**Lipids of the hippocampus in sedentary female F344 rats**

Hippocampus was taken from young adult female Fischer 344 rats that served as sedentary controls in an eight-week endurance treadmill training study. Control rats sat in a stationary treadmill lane for 15 minutes a day, five days a week, to match the handling of trained animals. Lipids were extracted from powdered tissue and measured by reversed-phase liquid chromatography–mass spectrometry in positive ion mode.

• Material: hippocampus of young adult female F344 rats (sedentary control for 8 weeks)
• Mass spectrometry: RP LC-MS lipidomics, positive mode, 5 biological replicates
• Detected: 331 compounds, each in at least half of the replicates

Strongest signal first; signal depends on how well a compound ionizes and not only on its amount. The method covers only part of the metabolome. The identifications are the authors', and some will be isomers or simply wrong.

| rank | molecule |
| --- | --- |
| 1 | PC 36:1 |
| 2 | PC 34:1 |
| 3 | PC 32:0 |
| 4 | PC 38:4 |
| 5 | SM 38:0;O2 |
| 6 | PC 38:6 |
| 7 | PE 18:0_20:4 |
| 8 | PE O-16:1/22:6 |
| 9 | PE 40:6 |
| 10 | PE O-18:1/22:6 |
| 11 | PC 34:0 |
| 12 | PC 40:6 |
| 13 | PC O-34:1 |
| 14 | PC 36:2 |
| 15 | PE 38:6 |
| 16 | PC 32:1 |
| 17 | PC 34:2 |
| 18 | SM 42:2;O2 |
| 19 | SM 36:1;O2 |
| 20 | PC 38:5 |
| 21 | PS 40:6 |
| 22 | HexCer 42:1;O3 |
| 23 | PE O-18:1/20:4 |
| 24 | PE O-18:1/22:4 |
| 25 | HexCer 18:1;O2/24:1 |
| 26 | PE O-18:2/18:1 |
| 27 | PE 36:1 |
| 28 | PE O-16:1/18:1 or PE O-18:2/16:0 |
| 29 | PC 40:4 |
| 30 | HexCer 18:1;O2/24:1(OH) |
| 31 | PE O-16:1/22:4 |
| 32 | PE 16:0_20:4 |
| 33 | SM 36:2;O2 |
| 34 | Glycerophosphocholine |
| 35 | PC 31:1 |
| 36 | PE O-18:2/22:6 |
| 37 | PE 34:1 |
| 38 | PC 38:1 |
| 39 | PC 36:3 |
| 40 | PC 35:1 |
| 41 | PE 18:0_22:4 |
| 42 | PC 40:7 |
| 43 | PC 40:1 |
| 44 | PC 30:0 |
| 45 | PE O-16:1/20:4 |
| 46 | PE 18:1_20:4 |
| 47 | PC 42:2 |
| 48 | HexCer 18:1;O2/23:0(OH) |
| 49 | PC 42:1 |
| 50 | PC O-34:2 |
| 51 | PC O-32:1 |
| 52 | PC O-36:2 |
| 53 | PE 18:0_18:2 |
| 54 | LPC 16:0 |
| 55 | PC O-36:1 |
| 56 | PC 33:1 |
| 57 | HexCer 18:1;O2/22:0;O |
| 58 | SM 34:1;O2 |
| 59 | SM 38:1;O2 |
| 60 | PE O-18:2/20:1 |
| 61 | CAR 2:0 |
| 62 | SM 42:1;O2 |
| 63 | Carnitine |
| 64 | PC O-32:0 |
| 65 | PC 38:3 |
| 66 | PC 41:1 |
| 67 | DG 18:0_20:4 |
| 68 | PC 31:0 |
| 69 | PE O-18:1/20:1 |
| 70 | PE 40:7 |
| 71 | PE O-18:1/22:5 |
| 72 | HexCer 42:3;O2 |
| 73 | PC 33:0 |
| 74 | PC O-36:4 |
| 75 | PC O-36:5 |
| 76 | PC 37:4 |
| 77 | LPC 18:0 |
| 78 | PC 40:2 |
| 79 | SM 40:1;O2 |
| 80 | PE 40:5 |
| 81 | Cer 18:1;O2/18:0 |
| 82 | PI 18:0_20:4 |
| 83 | HexCer 36:1;O2 |
| 84 | HexCer 38:1;O2 |
| 85 | SM 36:0;O2 |
| 86 | HexCer 18:1;O2/22:0 |
| 87 | PC O-34:0 |
| 88 | PE O-38:4 |
| 89 | PC 40:5 |
| 90 | PE O-18:2/20:4 or PE O-16:1/22:5 |
| 91 | PC 38:2 |
| 92 | PS 40:4 |
| 93 | SM 41:1;O2 |
| 94 | HexCer 41:2;O3 |
| 95 | HexCer 43:1;O2 |
| 96 | PC 37:1 |
| 97 | PC 39:1 |
| 98 | PC 41:2 |
| 99 | PE O-34:1 |
| 100 | SM 43:2;O2 |
| 101 | LPC 18:1 |
| 102 | PS 18:0_20:4 |
| 103 | HexCer 42:1;O2 |
| 104 | PC O-38:2 |
| 105 | HexCer 40:2;O3 |
| 106 | PE O-16:1_20:3 |
| 107 | PE 38:5 |
| 108 | HexCer 18:1;O2/25:1;O |
| 109 | PE O-38:6 |
| 110 | PS 36:2 |
| 111 | SM 41:2;O2 |
| 112 | PC 36:0 |
| 113 | CAR 16:0 |
| 114 | PE O-40:4 |
| 115 | HexCer 40:2;O2 |
| 116 | HexCer 44:1;O3 |
| 117 | PC 39:6 |
| 118 | SM 40:2;O2 |
| 119 | SM 35:1;O2 |
| 120 | PC O-38:4 |
| 121 | PE 18:0_20:3 |
| 122 | Coenzyme Q9 |
| 123 | SM 42:3;O2 |
| 124 | PC O-40:7 |
| 125 | HexCer 44:2;O3 |
| 126 | PC O-38:5 |
| 127 | HexCer 41:2;O2 |
| 128 | PC 35:2 |
| 129 | HexCer 44:1;O2 |
| 130 | PC 43:1 |
| 131 | PE O-18:2/22:1 |
| 132 | PS 36:1 |
| 133 | PC O-38:3 |
| 134 | DG 16:0_18:0 |
| 135 | CoQ9H2 |
| 136 | PC 44:4 |
| 137 | CAR 18:1 |
| 138 | DG 35:4 |
| 139 | Ubiquinol Q10 |
| 140 | PE 44:10 |
| 141 | DG 16:0_20:4 |
| 142 | Adenosine |
| 143 | PS 38:5 |
| 144 | PC 44:2 |
| 145 | PC 37:5 |
| 146 | Cer 18:1;O2/24:1 |
| 147 | PG 36:4 |
| 148 | Coenzyme Q10 |
| 149 | Cer 36:2;O2 |
| 150 | HexCer 38:1;O3 |
| 151 | SM 38:2;O2 |
| 152 | SM 38:0;O3 |
| 153 | PC 41:3 |
| 154 | PE O-18:1/18:1 |
| 155 | SM 40:0;O3 |
| 156 | PC 42:7 |
| 157 | PC 35:0 |
| 158 | CAR 18:0 |
| 159 | PC 43:2 |
| 160 | HexCer 42:2;O2 |
| 161 | SulfoHexCer 18:1;O2/24:1 |
| 162 | PI 16:0_20:4 |
| 163 | PE O-18:2/22:5 |
| 164 | PC 36:4 |
| 165 | TG 16:0_18:1_22:6 |
| 166 | TG 16:0_16:0_22:6 |
| 167 | PC 42:8 |
| 168 | PC 44:5 |
| 169 | PE O-17:1/20:4 |
| 170 | DG 16:0_18:1 |
| 171 | PE 34:2 |
| 172 | PC 36:5 |
| 173 | PC 37:2 |
| 174 | Cer 42:2;O2 |
| 175 | SM 39:1;O2 |
| 176 | PG 18:0_20:4 |
| 177 | SM 43:1;O2 |
| 178 | PC 42:4 |
| 179 | PS 44:10 |
| 180 | PS 40:5 |
| 181 | PC O-40:6 |
| 182 | PC 39:4 |
| 183 | CAR 14:0 |
| 184 | PC 40:8 |
| 185 | DG 18:0_18:1 |
| 186 | PC 39:5 |
| 187 | PC 43:4 |
| 188 | LPC 20:4 |
| 189 | PC 44:10 |
| 190 | HexCer 36:2;O2 |
| 191 | PA 18:0_20:4 |
| 192 | PE O-18:2/24:4 |
| 193 | CAR 16:1 |
| 194 | HexCer 43:2;O2 |
| 195 | LPE 18:0 |
| 196 | PE 36:3 |
| 197 | PC 42:3 |
| 198 | PE O-18:1/22:1 |
| 199 | DG 16:0_16:0 |
| 200 | PC 42:6 |
| 201 | PE 20:4_22:4 |
| 202 | TG 54:4 |
| 203 | TG 18:0_18:0_20:4 |
| 204 | PE O-37:2 |
| 205 | PE O-16:1/16:0 |
| 206 | SM 34:0;O2 |
| 207 | PC 44:12 |
| 208 | DG 18:0_22:6 |
| 209 | SM 41:0;O2 |
| 210 | PC O-30:0 |
| 211 | PC 34:3 |
| 212 | PA 34:1 |
| 213 | PC 44:8 |
| 214 | PE O-18:1/24:5 |
| 215 | PC 35:4 |
| 216 | Cer 42:3;O2 |
| 217 | PC 42:5 |
| 218 | PE O-18:1_20:1 |
| 219 | PI 18:1_20:4 |
| 220 | HexCer 38:2;O2 |
| 221 | HexCer 42:2;O3 |
| 222 | Hex2Cer 42:2;O2 |
| 223 | TG 16:0_18:0_22:6 |
| 224 | PC O-36:0 |
| 225 | LPC 24:0 |
| 226 | Cer 41:2;O2 |
| 227 | PE 18:2_20:4 |
| 228 | SM 37:1;O2 |
| 229 | Cer 18:1;O2/24:0 |
| 230 | PC 38:7 |
| 231 | CAR 3:0 |
| 232 | PC O-33:0 |
| 233 | Cer 42:1;O2 |
| 234 | HexCer 18:1;O2/24:0;O |
| 235 | TG 18:0_20:4_22:6 |
| 236 | TG 52:4 |
| 237 | Cer 40:2;O2 |
| 238 | PE 44:12 |
| 239 | LPC 22:6 |
| 240 | SM 32:1;O2 |
| 241 | CAR 21:2 |
| 242 | TG 16:0_18:1_22:4 |
| 243 | TG 58:10 |
| 244 | PC 34:4 |
| 245 | PE 36:5 |
| 246 | Cer 42:2;O3 |
| 247 | PE 20:4_22:6 |
| 248 | LPE O-18:2 |
| 249 | HexCer 34:1;O2 |
| 250 | PE O-35:3 |
| 251 | DG 18:1_20:4 |
| 252 | CAR 20:4 |
| 253 | DG 40:4 |
| 254 | CAR 14:1 |
| 255 | NAE 22:0 |
| 256 | PC O-40:4 |
| 257 | PE 18:2_22:6 |
| 258 | Hex2Cer 42:1;O2 |
| 259 | PC 37:3 |
| 260 | NAE 15:0 |
| 261 | PC 32:2 |
| 262 | PC 42:9 |
| 263 | DG 16:0_22:4 |
| 264 | LPE 16:0 |
| 265 | SM 34:2;O2 |
| 266 | CAR 12:0 |
| 267 | SM 44:1;O2 |
| 268 | LPC 20:1 |
| 269 | PS 40:7 |
| 270 | CE 20:4 |
| 271 | LPE 18:1 |
| 272 | SM 42:0;O2 |
| 273 | HexCer 42:0;O3 |
| 274 | Cer 43:2;O2 |
| 275 | LPC 22:0 |
| 276 | PE O-34:2 |
| 277 | TG 58:8 |
| 278 | PC 41:6 |
| 279 | NAE 18:0 |
| 280 | NAE 17:0 |
| 281 | PC O-36:3 |
| 282 | SM 38:4;O2 |
| 283 | LPC 24:1 |
| 284 | PC O-38:7 |
| 285 | PC 37:6 |
| 286 | PS 38:3 |
| 287 | SM 44:3;O2 |
| 288 | TG 16:0_18:2_22:6 |
| 289 | LPC 23:0 |
| 290 | PC 28:0 |
| 291 | HexCer 40:1;O3 |
| 292 | PC 36:6 |
| 293 | Cer 18:1;O2/23:0 |
| 294 | PI 18:0_22:6 |
| 295 | CAR 18:2 |
| 296 | TG 18:0_18:1_22:6 |
| 297 | LPC 26:0 |
| 298 | CAR 20:1 |
| 299 | Cer 18:2;O2/23:0 |
| 300 | TG 18:0_18:0_22:6 |
| 301 | PC 41:7 |
| 302 | DG 18:1_22:6 |
| 303 | LPC 20:0 |
| 304 | LPC 17:0 |
| 305 | Cer 18:1;O2/25:0 |
| 306 | PC O-42:3 |
| 307 | LPC 22:4 |
| 308 | Cer 18:1;O2/26:1 |
| 309 | LPC 16:1 |
| 310 | PE O-18:2_20:3 |
| 311 | SM 35:2;O2 |
| 312 | TG 58:1 |
| 313 | PC O-40:3 |
| 314 | PC O-38:6 |
| 315 | PC 35:3 |
| 316 | LPC 22:1 |
| 317 | PC 46:7 |
| 318 | TG 18:1_18:1_18:1 |
| 319 | PC O-42:6 |
| 320 | PG 16:0_22:6 |
| 321 | HexCer 18:0;O3/24:0;O |
| 322 | CAR 17:1 |
| 323 | HexCer 43:1;O3 |
| 324 | CE 22:6 |
| 325 | Arginine |
| 326 | TG 57:1 |
| 327 | PS 18:0_22:6 |
| 328 | PC 33:3 |
| 329 | PE O-36:4 |
| 330 | CAR 18:1;O |
| 331 | SM 38:3;O2 |

Phosphatidylcholines with saturated and monounsaturated chains, such as PC 36:1, PC 34:1 and PC 32:0, lead the list, followed by docosahexaenoic acid–containing species such as PC 38:6 and the ether-linked plasmalogen PE O-16:1/22:6, which are typical of neural membranes. Hexosylceramides with very long and hydroxylated chains, such as HexCer 42:1;O3 and HexCer 18:1;O2/24:1, together with a lower-ranked sulfatide, reflect galactolipids of myelin in the white matter.